# TGGT1_314090 proteasome beta subunit, Toxoplasma gondii

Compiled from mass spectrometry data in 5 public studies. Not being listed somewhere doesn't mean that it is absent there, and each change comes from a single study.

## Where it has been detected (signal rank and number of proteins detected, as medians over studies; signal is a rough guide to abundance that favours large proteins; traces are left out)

  tachyzoites	#760 of 4400 (3 studies, 580 to 1200)
  cultured cells	#740 of 2600 (1 study)

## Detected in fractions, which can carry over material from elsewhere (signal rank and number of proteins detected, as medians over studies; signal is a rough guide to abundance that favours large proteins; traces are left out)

  tachyzoites, vesicle-depleted supernatant	#150 of 510 (1 study)